Oryza sativa Os04g0661900 – Os04g0661900 protein [A0A0N7KJV4]

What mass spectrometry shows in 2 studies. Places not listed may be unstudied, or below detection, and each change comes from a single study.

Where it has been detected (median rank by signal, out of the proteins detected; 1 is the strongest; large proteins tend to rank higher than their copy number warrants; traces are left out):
  shoot [#1100 of 4300 (1 study)]
  shoot (Oryza sativa with Rhizoctonia solani) [#1200 of 4300 (1 study)]
  seedling [#2000 of 4200 (1 study)]